## PIP1-1 Aquaporin PIP1-1, Zea mays [Q41870]

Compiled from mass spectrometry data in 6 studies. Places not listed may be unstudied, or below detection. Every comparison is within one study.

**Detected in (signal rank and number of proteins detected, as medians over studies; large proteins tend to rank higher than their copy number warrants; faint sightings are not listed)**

root	#860 of 1700 (4 studies, 83 to 2300)

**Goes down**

roots of maize seedlings (var. Dekalb 7815) grown in CaCl2 solution | Herbaspirillum seropedicae HRC54 inoculation vs uninoculated | 3.9× (n=3)
roots of popcorn inbred line L80 (low nitrogen use efficiency) at V6 stage | low nitrogen (10% N) vs high nitrogen (100% N) | 2× (n=3)

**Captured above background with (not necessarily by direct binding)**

anti-GFP pull-downs from chloroplasts isolated from maize anthers | GFP-ZmENR1 pull-down vs wild-type control pull-down | 11× (n=3)